== Gallus gallus Uncharacterized protein (ABCD3) ==

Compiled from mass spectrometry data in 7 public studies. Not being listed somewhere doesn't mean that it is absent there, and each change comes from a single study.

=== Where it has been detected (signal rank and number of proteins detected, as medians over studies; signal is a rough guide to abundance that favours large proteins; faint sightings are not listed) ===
- liver — rank 530 of 5300 (1 study)
- brain — rank 1600 of 6300 (1 study)
- chondrogenic micromass culture — rank 1700 of 5900 (1 study)
- midbrain — rank 2200 of 5800 (1 study)
- DT40 cells — rank 3800 of 6100 (1 study)
- bursa of Fabricius (Gallus gallus with Reticuloendotheliosis virus) — rank 3700 of 5600 (1 study)

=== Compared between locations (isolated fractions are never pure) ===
- Gallus gallus embryo cells; migrasomes (collagen) vs cell body: 1.6x higher (n=3)